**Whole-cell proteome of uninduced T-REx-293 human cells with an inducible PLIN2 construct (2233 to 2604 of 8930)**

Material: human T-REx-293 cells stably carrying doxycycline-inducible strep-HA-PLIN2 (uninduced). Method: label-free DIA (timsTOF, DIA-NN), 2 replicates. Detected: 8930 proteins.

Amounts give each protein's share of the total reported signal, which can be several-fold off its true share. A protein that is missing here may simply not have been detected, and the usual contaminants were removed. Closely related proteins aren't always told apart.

Rank	Symbol	Accession	Description	Amount (ppm)
2233	NUDT1	P36639	Oxidized purine nucleoside triphosphate hydrolase	87
2234	BCAT2	O15382	Branched-chain-amino-acid aminotransferase, mitochondrial	87
2235	ALG3	Q92685	Dol-P-Man:Man(5)GlcNAc(2)-PP-Dol alpha-1,3-mannosyltransferase	87
2236	ARL2BP	Q9Y2Y0	ADP-ribosylation factor-like protein 2-binding protein	87
2237	RRP9	O43818	U3 small nucleolar RNA-interacting protein 2	87
2238	CAPN2	P17655	Calpain-2 catalytic subunit	87
2239	SLK	Q9H2G2	STE20-like serine/threonine-protein kinase	87
2240	PM20D2	Q8IYS1	Xaa-Arg dipeptidase	87
2241	NIF3L1	Q9GZT8	NIF3-like protein 1	87
2242	GALK1	P51570	Galactokinase	87
2243	ADK	P55263	Adenosine kinase	87
2244	PPIG	Q13427	Peptidyl-prolyl cis-trans isomerase G	87
2245	MREG	Q8N565	Melanoregulin	87
2246	GMFB	P60983	Glia maturation factor beta	87
2247	DFFA	O00273	DNA fragmentation factor subunit alpha	87
2248	MLF2	Q15773	Myeloid leukemia factor 2	87
2249	MAIP1	Q8WWC4	m-AAA protease-interacting protein 1, mitochondrial	87
2250	NUP214	P35658	Nuclear pore complex protein Nup214	87
2251	KIN	O60870	DNA/RNA-binding protein KIN17	87
2252	OSBP	P22059	Oxysterol-binding protein 1	87
2253	RGP1	Q92546	RAB6A-GEF complex partner protein 2	87
2254	RTCA	O00442	RNA 3'-terminal phosphate cyclase	87
2255	CARS2	Q9HA77	Probable cysteine--tRNA ligase, mitochondrial	87
2256	DHX36	Q9H2U1	ATP-dependent DNA/RNA helicase DHX36	87
2257	SURF6	O75683	Surfeit locus protein 6	87
2258	RIOK2	Q9BVS4	Serine/threonine-protein kinase RIO2	87
2259	NDUFA10	O95299	NADH dehydrogenase [ubiquinone] 1 alpha subcomplex subunit 10, mitochondrial	87
2260	NCAPH	Q15003	Condensin complex subunit 2	86
2261	CDK5RAP3	Q96JB5	CDK5 regulatory subunit-associated protein 3	86
2262	ABHD10	Q9NUJ1	Palmitoyl-protein thioesterase ABHD10, mitochondrial	86
2263	MED23	Q9ULK4	Mediator of RNA polymerase II transcription subunit 23	86
2264	RBM12B	Q8IXT5	RNA-binding protein 12B	86
2265	ATP6V1E1	P36543	V-type proton ATPase subunit E 1	86
2266	PCM1	Q15154	Pericentriolar material 1 protein	86
2267	UGGT1	Q9NYU2	UDP-glucose:glycoprotein glucosyltransferase 1	86
2268	DNAJC21	Q5F1R6	DnaJ homolog subfamily C member 21	86
2269	CUL1	Q13616	Cullin-1	86
2270	PICALM	Q13492	Phosphatidylinositol-binding clathrin assembly protein	86
2271	DNAJB6	O75190	DnaJ homolog subfamily B member 6	86
2272	CDK9	P50750	Cyclin-dependent kinase 9	86
2273	PCLAF	Q15004	PCNA-associated factor	86
2274	S100A10	P60903	Protein S100-A10	86
2275	CTSA	P10619	Lysosomal protective protein	86
2276	ZBTB11	O95625	Zinc finger and BTB domain-containing protein 11	86
2277	PDCD2L	Q9BRP1	Programmed cell death protein 2-like	86
2278	OCIAD1	Q9NX40	OCIA domain-containing protein 1	86
2279	SCPEP1	Q9HB40	Retinoid-inducible serine carboxypeptidase	86
2280	FXR1	P51114	RNA-binding protein FXR1	86
2281	MRPL30	Q8TCC3	Large ribosomal subunit protein uL30m	86
2282	ARL6IP4	Q66PJ3	ADP-ribosylation factor-like protein 6-interacting protein 4	86
2283	MAN2B1	O00754	Lysosomal alpha-mannosidase	86
2284	UBXN4	Q92575	UBX domain-containing protein 4	86
2285	RPP25L	Q8N5L8	Ribonuclease P protein subunit p25-like protein	86
2286	IDH3G	P51553	Isocitrate dehydrogenase [NAD] subunit gamma, mitochondrial	85
2287	ASPH	Q12797	Aspartyl/asparaginyl beta-hydroxylase	85
2288	ABCB7	O75027	Iron-sulfur clusters transporter ABCB7, mitochondrial	85
2289	TIMM17B	O60830	Mitochondrial import inner membrane translocase subunit Tim17-B	85
2290	CDH2	P19022	Cadherin-2	85
2291	NT5DC2	Q9H857	5'-nucleotidase domain-containing protein 2	85
2292	KANK2	Q63ZY3	KN motif and ankyrin repeat domain-containing protein 2	85
2293	GLA	P06280	Alpha-galactosidase A	85
2294	MRPS33	Q9Y291	Small ribosomal subunit protein mS33	85
2295	ASDURF	L0R819	ASNSD1 upstream open reading frame protein	85
2296	NOP10	Q9NPE3	H/ACA ribonucleoprotein complex subunit 3	85
2297	METAP1	P53582	Methionine aminopeptidase 1	85
2298	ADD3	Q9UEY8	Gamma-adducin	85
2299	TBL1XR1	Q9BZK7	F-box-like/WD repeat-containing protein TBL1XR1	85
2300	ARPC1B	O15143	Actin-related protein 2/3 complex subunit 1B	85
2301	GNAI1	P63096	Guanine nucleotide-binding protein G(i) subunit alpha-1	85
2302	MRPS14	O60783	Small ribosomal subunit protein uS14m	85
2303	HSDL2	Q6YN16	Hydroxysteroid dehydrogenase-like protein 2	85
2304	TFIP11	Q9UBB9	Tuftelin-interacting protein 11	85
2305	CD9	P21926	CD9 antigen	84
2306	MYADM	Q96S97	Myeloid-associated differentiation marker	84
2307	GNA13	Q14344	Guanine nucleotide-binding protein subunit alpha-13	84
2308	KIF2C	Q99661	Kinesin-like protein KIF2C	84
2309	NIT2	Q9NQR4	Omega-amidase NIT2	84
2310	AQR	O60306	RNA helicase aquarius	84
2311	UCHL3	P15374	Ubiquitin carboxyl-terminal hydrolase isozyme L3	84
2312	SMNDC1	O75940	Survival of motor neuron-related-splicing factor 30	84
2313	ELP1	O95163	Elongator complex protein 1	84
2314	AURKB	Q96GD4	Aurora kinase B	84
2315	WDR74	Q6RFH5	WD repeat-containing protein 74	84
2316	SMARCD2	Q92925	SWI/SNF-related matrix-associated actin-dependent regulator of chromatin subfamily D member 2	84
2317	MRM3	Q9HC36	rRNA methyltransferase 3, mitochondrial	84
2318	CKAP2	Q8WWK9	Cytoskeleton-associated protein 2	84
2319	ARHGAP17	Q68EM7	Rho GTPase-activating protein 17	84
2320	MRPL1	Q9BYD6	Large ribosomal subunit protein uL1m	84
2321	TFDP1	Q14186	Transcription factor Dp-1	84
2322	EXOSC3	Q9NQT5	Exosome complex component RRP40	84
2323	NLN	Q9BYT8	Neurolysin, mitochondrial	84
2324	EIF2B5	Q13144	Translation initiation factor eIF2B subunit epsilon	84
2325	CDC27	P30260	Cell division cycle protein 27 homolog	84
2326	HARS2	P49590	Histidine--tRNA ligase, mitochondrial	84
2327	RBBP6	Q7Z6E9	E3 ubiquitin-protein ligase RBBP6	84
2328	LARP4	Q71RC2	La-related protein 4	84
2329	ANXA1	P04083	Annexin A1	84
2330	B2M	P61769	Beta-2-microglobulin	84
2331	TRNT1	Q96Q11	CCA tRNA nucleotidyltransferase 1, mitochondrial	84
2332	TBCD	Q9BTW9	Tubulin-specific chaperone D	83
2333	MYO1C	O00159	Unconventional myosin-Ic	83
2334	SCML2	Q9UQR0	Sex comb on midleg-like protein 2	83
2335	PPP3CA	Q08209	Protein phosphatase 3 catalytic subunit alpha	83
2336	CLPB	Q9H078	Mitochondrial disaggregase	83
2337	NUP160	Q12769	Nuclear pore complex protein Nup160	83
2338	KDM4D	Q6B0I6	Lysine-specific demethylase 4D	83
2339	NKAPL/NKAP	Q5M9Q1	NKAP-like protein	83
2340	MRPS11	P82912	Small ribosomal subunit protein uS11m	83
2341	PON2	Q15165	Serum paraoxonase/arylesterase 2	83
2342	FOXC1	Q12948	Forkhead box protein C1	83
2343	MSH3	P20585	DNA mismatch repair protein Msh3	83
2344	RAB3IP	Q96QF0	Rab-3A-interacting protein	83
2345	TRMT61A	Q96FX7	tRNA (adenine(58)-N(1))-methyltransferase catalytic subunit TRMT61A	83
2346	UFC1	Q9Y3C8	Ubiquitin-fold modifier-conjugating enzyme 1	83
2347	XPO7	Q9UIA9	Exportin-7	83
2348	SSU72	Q9NP77	RNA polymerase II subunit A C-terminal domain phosphatase SSU72	83
2349	BRD3	Q15059	Bromodomain-containing protein 3	83
2350	TMEM259	Q4ZIN3	Membralin	83
2351	YLPM1	P49750	YLP motif-containing protein 1	83
2352	SLC35B2	Q8TB61	Adenosine 3'-phospho 5'-phosphosulfate transporter 1	83
2353	NEU1	Q99519	Sialidase-1	83
2354	ACACA	Q13085	Acetyl-CoA carboxylase 1	83
2355	TMEM165	Q9HC07	Putative divalent cation/proton antiporter TMEM165	82
2356	GLUL	P15104	Glutamine synthetase	82
2357	TCAF1	Q9Y4C2	TRPM8 channel-associated factor 1	82
2358	MCAT	Q8IVS2	Malonyl-CoA-acyl carrier protein transacylase, mitochondrial	82
2359	IBA57	Q5T440	Iron-sulfur cluster assembly factor IBA57, mitochondrial	82
2360	ERLIN1	O75477	Erlin-1	82
2361	OCRL	Q01968	Inositol polyphosphate 5-phosphatase OCRL	82
2362	ECHDC1	Q9NTX5	Ethylmalonyl-CoA decarboxylase	82
2363	ARHGAP1	Q07960	Rho GTPase-activating protein 1	82
2364	SAP30BP	Q9UHR5	SAP30-binding protein	82
2365	ENOPH1	Q9UHY7	Enolase-phosphatase E1	82
2366	ARPC5	O15511	Actin-related protein 2/3 complex subunit 5	82
2367	GATD1	Q8NB37	Glutamine amidotransferase-like class 1 domain-containing protein 1	82
2368	EMC7	Q9NPA0	Endoplasmic reticulum membrane protein complex subunit 7	82
2369	AK1	P00568	Adenylate kinase isoenzyme 1	82
2370	QPCTL	Q9NXS2	Glutaminyl-peptide cyclotransferase-like protein	82
2371	LACTB2	Q53H82	Endoribonuclease LACTB2	82
2372	GBF1	Q92538	Golgi-specific brefeldin A-resistance guanine nucleotide exchange factor 1	82
2373	SLC4A1AP	Q9BWU0	Kanadaptin	82
2374	INTS7	Q9NVH2	Integrator complex subunit 7	82
2375	TXLNG	Q9NUQ3	Gamma-taxilin	82
2376	ILKAP	Q9H0C8	Integrin-linked kinase-associated serine/threonine phosphatase 2C	82
2377	CHMP1B	Q7LBR1	Charged multivesicular body protein 1b	81
2378	COPS6	Q7L5N1	COP9 signalosome complex subunit 6	81
2379	YIPF6	Q96EC8	Protein YIPF6	81
2380	RAB5B	P61020	Ras-related protein Rab-5B	81
2381	SIGMAR1	Q99720	Sigma non-opioid intracellular receptor 1	81
2382	MMUT	P22033	Methylmalonyl-CoA mutase, mitochondrial	81
2383	UEVLD	Q8IX04	Ubiquitin-conjugating enzyme E2 variant 3	81
2384	PRKAR2A	P13861	cAMP-dependent protein kinase type II-alpha regulatory subunit	81
2385	SMCHD1	A6NHR9	Structural maintenance of chromosomes flexible hinge domain-containing protein 1	81
2386	SREK1	Q8WXA9	Splicing regulatory glutamine/lysine-rich protein 1	81
2387	MRPS25	P82663	Small ribosomal subunit protein mS25	81
2388	ARIH1	Q9Y4X5	E3 ubiquitin-protein ligase ARIH1	80
2389	PLPBP	O94903	Pyridoxal phosphate homeostasis protein	80
2390	GORASP2	Q9H8Y8	Golgi reassembly-stacking protein 2	80
2391	FANCD2	Q9BXW9	Fanconi anemia group D2 protein	80
2392	TFCP2	Q12800	Alpha-globin transcription factor CP2	80
2393	PHF14	O94880	PHD finger protein 14	80
2394	MPST	P25325	3-mercaptopyruvate sulfurtransferase	80
2395	TK1	P04183	Thymidine kinase, cytosolic	80
2396	GLG1	Q92896	Golgi apparatus protein 1	80
2397	SMPD4	Q9NXE4	Sphingomyelin phosphodiesterase 4	80
2398	LCLAT1	Q6UWP7	Lysocardiolipin acyltransferase 1	80
2399	CCDC43	Q96MW1	Coiled-coil domain-containing protein 43	80
2400	NDUFB6	O95139	NADH dehydrogenase [ubiquinone] 1 beta subcomplex subunit 6	80
2401	TSC1	Q92574	Hamartin	80
2402	PPP4R2	Q9NY27	Serine/threonine-protein phosphatase 4 regulatory subunit 2	80
2403	CAV1	Q03135	Caveolin-1	80
2404	NUP188	Q5SRE5	Nucleoporin NUP188	80
2405	UBE2O	Q9C0C9	(E3-independent) E2 ubiquitin-conjugating enzyme	80
2406	NELFB	Q8WX92	Negative elongation factor B	80
2407	ZNF267	Q14586	Zinc finger protein 267	80
2408	XRCC1	P18887	DNA repair protein XRCC1	80
2409	TAX1BP3	O14907	Tax1-binding protein 3	80
2410	PTPRF	P10586	Receptor-type tyrosine-protein phosphatase F	80
2411	ATG3	Q9NT62	Ubiquitin-like-conjugating enzyme ATG3	80
2412	PSMD9	O00233	26S proteasome non-ATPase regulatory subunit 9	80
2413	RBM26	Q5T8P6	RNA-binding protein 26	80
2414	CAB39	Q9Y376	Calcium-binding protein 39	79
2415	LPCAT3	Q6P1A2	Lysophospholipid acyltransferase 5	79
2416	THEM6	Q8WUY1	Protein THEM6	79
2417	OPA1	O60313	Dynamin-like GTPase OPA1, mitochondrial	79
2418	H1-0	P07305	Histone H1.0	79
2419	KIF21A	Q7Z4S6	Kinesin-like protein KIF21A	79
2420	SDF2	Q99470	Stromal cell-derived factor 2	79
2421	ZW10	O43264	Centromere/kinetochore protein zw10 homolog	79
2422	MRGBP	Q9NV56	MRG/MORF4L-binding protein	79
2423	PHRF1	Q9P1Y6	PHD and RING finger domain-containing protein 1	79
2424	DNAJC2	Q99543	DnaJ homolog subfamily C member 2	79
2425	MRPL27	Q9P0M9	Large ribosomal subunit protein bL27m	79
2426	RIDA	P52758	2-iminobutanoate/2-iminopropanoate deaminase	79
2427	UTP3	Q9NQZ2	Something about silencing protein 10	79
2428	TBC1D10B	Q4KMP7	TBC1 domain family member 10B	79
2429	ALDH4A1	P30038	Delta-1-pyrroline-5-carboxylate dehydrogenase, mitochondrial	79
2430	POLA1	P09884	DNA polymerase alpha catalytic subunit	79
2431	LARP4B	Q92615	La-related protein 4B	78
2432	GTPBP10	A4D1E9	GTP-binding protein 10	78
2433	CSNK1E	P49674	Casein kinase I isoform epsilon	78
2434	TMEM205	Q6UW68	Transmembrane protein 205	78
2435	TMX3	Q96JJ7	Protein disulfide-isomerase TMX3	78
2436	SEC23IP	Q9Y6Y8	SEC23-interacting protein	78
2437	CMTR1	Q8N1G2	Cap-specific mRNA (nucleoside-2'-O-)-methyltransferase 1	78
2438	BID	P55957	BH3-interacting domain death agonist	78
2439	GALM	Q96C23	Galactose mutarotase	78
2440	UTP25	Q68CQ4	U3 small nucleolar RNA-associated protein 25 homolog	78
2441	SAAL1	Q96ER3	Protein SAAL1	78
2442	DERA	Q9Y315	Deoxyribose-phosphate aldolase	78
2443	MPG	P29372	DNA-3-methyladenine glycosylase	78
2444	DHRS7B	Q6IAN0	Dehydrogenase/reductase SDR family member 7B	78
2445	R3HCC1	Q9Y3T6	R3H and coiled-coil domain-containing protein 1	78
2446	CDC40	O60508	Pre-mRNA-processing factor 17	78
2447	GOLGA4	Q13439	Golgin subfamily A member 4	78
2448	TTN	Q8WZ42	Titin	78
2449	MAGT1	Q9H0U3	Dolichyl-diphosphooligosaccharide--protein glycosyltransferase subunit MAGT1	78
2450	TMEM65	Q6PI78	Transmembrane protein 65	78
2451	RAB23	Q9ULC3	Ras-related protein Rab-23	78
2452	UBE2C	O00762	Ubiquitin-conjugating enzyme E2 C	78
2453	TIGAR	Q9NQ88	Fructose-2,6-bisphosphatase TIGAR	78
2454	SNF8	Q96H20	Vacuolar-sorting protein SNF8	78
2455	STRBP	Q96SI9	Spermatid perinuclear RNA-binding protein	78
2456	GMNN	O75496	Geminin	77
2457	FIS1	Q9Y3D6	Mitochondrial fission 1 protein	77
2458	SMG1	Q96Q15	Serine/threonine-protein kinase SMG1	77
2459	COX7A2L	O14548	Cytochrome c oxidase subunit 7A2-like, mitochondrial	77
2460	UQCC1	Q9NVA1	Ubiquinol-cytochrome c reductase complex assembly factor 1	77
2461	PRIM1	P49642	DNA primase small subunit	77
2462	NUP37	Q8NFH4	Nucleoporin Nup37	77
2463	MRPL24	Q96A35	Large ribosomal subunit protein uL24m	77
2464	KNOP1	Q1ED39	Lysine-rich nucleolar protein 1	77
2465	THOC7	Q6I9Y2	THO complex subunit 7	77
2466	TIMMDC1	Q9NPL8	Complex I assembly factor TIMMDC1, mitochondrial	77
2467	SLU7	O95391	Pre-mRNA-splicing factor SLU7	77
2468	SEC24B	O95487	Protein transport protein Sec24B	77
2469	UBFD1	O14562	Ubiquitin domain-containing protein UBFD1	77
2470	FECH	P22830	Ferrochelatase, mitochondrial	77
2471	MACF1	Q9UPN3	Microtubule-actin cross-linking factor 1, isoforms 1/2/3/4/5	77
2472	EHD4	Q9H223	EH domain-containing protein 4	77
2473	ABI1	Q8IZP0	Abl interactor 1	77
2474	METTL5	Q9NRN9	rRNA N(6)-adenosine-methyltransferase METTL5	77
2475	PLBD2	Q8NHP8	Putative phospholipase B-like 2	77
2476	IWS1	Q96ST2	Protein IWS1 homolog	77
2477	POLR1G	O15446	DNA-directed RNA polymerase I subunit RPA34	77
2478	POLR1A	O95602	DNA-directed RNA polymerase I subunit RPA1	77
2479	RTF2	Q9BY42	Replication termination factor 2	76
2480	SCYL2	Q6P3W7	SCY1-like protein 2	76
2481	PLK1	P53350	Serine/threonine-protein kinase PLK1	76
2482	PHAX	Q9H814	Phosphorylated adapter RNA export protein	76
2483	GSTM3	P21266	Glutathione S-transferase Mu 3	76
2484	DPYSL5	Q9BPU6	Dihydropyrimidinase-related protein 5	76
2485	PPIE	Q9UNP9	Peptidyl-prolyl cis-trans isomerase E	76
2486	PDCD4	Q53EL6	Programmed cell death protein 4	76
2487	GTF3C5	Q9Y5Q8	General transcription factor 3C polypeptide 5	76
2488	NPC1	O15118	NPC intracellular cholesterol transporter 1	76
2489	RAB12	Q6IQ22	Ras-related protein Rab-12	76
2490	BACC1	Q8IXM2	BPTF-associated chromatin complex component 1	76
2491	WDR26	Q9H7D7	WD repeat-containing protein 26	76
2492	NDRG3	Q9UGV2	Protein NDRG3	76
2493	HMGN5	P82970	High mobility group nucleosome-binding domain-containing protein 5	76
2494	ACAA1	P09110	3-ketoacyl-CoA thiolase, peroxisomal	76
2495	CUTA	O60888	Protein CutA	76
2496	PRKAB1	Q9Y478	5'-AMP-activated protein kinase subunit beta-1	76
2497	SLFN11	Q7Z7L1	Schlafen family member 11	76
2498	UBR4	Q5T4S7	E3 ubiquitin-protein ligase UBR4	76
2499	PLOD2	O00469	Procollagen-lysine,2-oxoglutarate 5-dioxygenase 2	76
2500	MYH14	Q7Z406	Myosin-14	76
2501	CLPTM1L	Q96KA5	Lipid scramblase CLPTM1L	76
2502	DCTN3	O75935	Dynactin subunit 3	76
2503	ASF1A	Q9Y294	Histone chaperone ASF1A	76
2504	ZNF711	Q9Y462	Zinc finger protein 711	76
2505	ZFYVE16	Q7Z3T8	Zinc finger FYVE domain-containing protein 16	76
2506	ATXN2	Q99700	Ataxin-2	75
2507	SDHC	Q99643	Succinate dehydrogenase cytochrome b560 subunit, mitochondrial	75
2508	STRN3	Q13033	Striatin-3	75
2509	INA	Q16352	Alpha-internexin	75
2510	CKS1B	P61024	Cyclin-dependent kinases regulatory subunit 1	75
2511	GNL1	P36915	Guanine nucleotide-binding protein-like 1	75
2512	MRPL57	Q9BQC6	Large ribosomal subunit protein mL63	75
2513	NAPG	Q99747	Gamma-soluble NSF attachment protein	75
2514	PRKRA	O75569	Interferon-inducible double-stranded RNA-dependent protein kinase activator A	75
2515	ATP6V0A1	Q93050	V-type proton ATPase 116 kDa subunit a 1	75
2516	DIDO1	Q9BTC0	Death-inducer obliterator 1	75
2517	FN1	P02751	Fibronectin	75
2518	PPP1R10	Q96QC0	Serine/threonine-protein phosphatase 1 regulatory subunit 10	75
2519	CTBP1	Q13363	C-terminal-binding protein 1	75
2520	RETREG3	Q86VR2	Reticulophagy regulator 3	75
2521	TRIP12	Q14669	E3 ubiquitin-protein ligase TRIP12	75
2522	BAIAP2L1	Q9UHR4	BAR/IMD domain-containing adapter protein 2-like 1	75
2523	PEPD	P12955	Xaa-Pro dipeptidase	75
2524	SART3	Q15020	Spliceosome associated factor 3, U4/U6 recycling protein	75
2525	ATRX	P46100	Transcriptional regulator ATRX	75
2526	POP7	O75817	Ribonuclease P protein subunit p20	75
2527	POGZ	Q7Z3K3	Pogo transposable element with ZNF domain	75
2528	GCDH	Q92947	Glutaryl-CoA dehydrogenase, mitochondrial	75
2529	FHOD1	Q9Y613	FH1/FH2 domain-containing protein 1	75
2530	LRRC49	Q8IUZ0	Leucine-rich repeat-containing protein 49	75
2531	KIF20B	Q96Q89	Kinesin-like protein KIF20B	75
2532	STK26	Q9P289	Serine/threonine-protein kinase 26	75
2533	KHDC4	Q7Z7F0	KH homology domain-containing protein 4	75
2534	YKT6	O15498	Synaptobrevin homolog YKT6	74
2535	RFC1	P35251	Replication factor C subunit 1	74
2536	IGBP1	P78318	Immunoglobulin-binding protein 1	74
2537	GAMT	Q14353	Guanidinoacetate N-methyltransferase	74
2538	AIF1L	Q9BQI0	Allograft inflammatory factor 1-like	74
2539	EID2	Q8N6I1	EP300-interacting inhibitor of differentiation 2	74
2540	N4BP3	O15049	NEDD4-binding protein 3	74
2541	MRPL10	Q7Z7H8	Large ribosomal subunit protein uL10m	74
2542	SNAP29	O95721	Synaptosomal-associated protein 29	74
2543	SNX1	Q13596	Sorting nexin-1	74
2544	EXOC1	Q9NV70	Exocyst complex component 1	74
2545	GCC2	Q8IWJ2	GRIP and coiled-coil domain-containing protein 2	74
2546	YEATS4	O95619	YEATS domain-containing protein 4	74
2547	NADK2	Q4G0N4	NAD kinase 2, mitochondrial	74
2548	ATM	Q13315	Serine-protein kinase ATM	74
2549	ASS1	P00966	Argininosuccinate synthase	74
2550	MRPL38	Q96DV4	Large ribosomal subunit protein mL38	74
2551	TAMM41	Q96BW9	Phosphatidate cytidylyltransferase, mitochondrial	74
2552	PIGS	Q96S52	GPI-anchor transamidase component PIGS	74
2553	YTHDF3	Q7Z739	YTH domain-containing family protein 3	74
2554	AKAP8L	Q9ULX6	A-kinase anchor protein 8-like	74
2555	SRA1	Q9HD15	Steroid receptor RNA activator 1	74
2556	TRMT6	Q9UJA5	tRNA (adenine(58)-N(1))-methyltransferase non-catalytic subunit TRM6	74
2557	PRCP	P42785	Lysosomal Pro-X carboxypeptidase	74
2558	NFS1	Q9Y697	Cysteine desulfurase	73
2559	MRPL50	Q8N5N7	Large ribosomal subunit protein mL50	73
2560	AKAP8	O43823	A-kinase anchor protein 8	73
2561	TUBG1	P23258	Tubulin gamma-1 chain	73
2562	WDR48	Q8TAF3	WD repeat-containing protein 48	73
2563	CHMP2A	O43633	Charged multivesicular body protein 2a	73
2564	NSUN6	Q8TEA1	tRNA (cytosine(72)-C(5))-methyltransferase NSUN6	73
2565	COX17	Q14061	Cytochrome c oxidase copper chaperone	73
2566	IMPA1	P29218	Inositol monophosphatase 1	73
2567	CWF19L1	Q69YN2	CWF19-like protein 1	73
2568	CYFIP2	Q96F07	Cytoplasmic FMR1-interacting protein 2	73
2569	TBC1D1	Q86TI0	TBC1 domain family member 1	73
2570	CDKN2AIP	Q9NXV6	CDKN2A-interacting protein	73
2571	ATP6V1C1	P21283	V-type proton ATPase subunit C 1	73
2572	RPP30	P78346	Ribonuclease P protein subunit p30	73
2573	NT5C3A	Q9H0P0	Cytosolic 5'-nucleotidase 3A	73
2574	ANO6	Q4KMQ2	Anoctamin-6	73
2575	GYG1	P46976	Glycogenin-1	73
2576	RRAS2	P62070	Ras-related protein R-Ras2	73
2577	TRMT1L	Q7Z2T5	tRNA (guanine(27)-N(2))-dimethyltransferase	73
2578	TATDN1	Q6P1N9	Deoxyribonuclease TATDN1	73
2579	MLYCD	O95822	Malonyl-CoA decarboxylase, mitochondrial	73
2580	SLX9	Q9NSI2	Ribosome biogenesis protein SLX9 homolog	73
2581	PARN	O95453	Poly(A)-specific ribonuclease PARN	73
2582	EPHA2	P29317	Ephrin type-A receptor 2	72
2583	TPX2	Q9ULW0	Targeting protein for Xklp2	72
2584	MORF4L2	Q15014	Mortality factor 4-like protein 2	72
2585	ISY1	Q9ULR0	Pre-mRNA-splicing factor ISY1 homolog	72
2586	YY1	P25490	Transcriptional repressor protein YY1	72
2587	LEMD3	Q9Y2U8	Inner nuclear membrane protein Man1	72
2588	MAPK3	P27361	Mitogen-activated protein kinase 3	72
2589	PLIN3	O60664	Perilipin-3	72
2590	YIPF5	Q969M3	Protein YIPF5	72
2591	DCUN1D5	Q9BTE7	DCN1-like protein 5	72
2592	ARVCF	O00192	Splicing regulator ARVCF	72
2593	NCAPG2	Q86XI2	Condensin-2 complex subunit G2	72
2594	TRIP6	Q15654	Thyroid receptor-interacting protein 6	72
2595	TXNDC9	O14530	Thioredoxin domain-containing protein 9	72
2596	THOC1	Q96FV9	THO complex subunit 1	72
2597	PAK1IP1	Q9NWT1	p21-activated protein kinase-interacting protein 1	72
2598	ATG7	O95352	Ubiquitin-like modifier-activating enzyme ATG7	72
2599	CARS1	P49589	Cysteine--tRNA ligase, cytoplasmic	72
2600	WDR46	O15213	WD repeat-containing protein 46	72
2601	RNF126	Q9BV68	E3 ubiquitin-protein ligase RNF126	72
2602	M6PR	P20645	Cation-dependent mannose-6-phosphate receptor	72
2603	CWF19L2	Q2TBE0	CWF19-like protein 2	72
2604	RABL6	Q3YEC7	Rab-like protein 6	72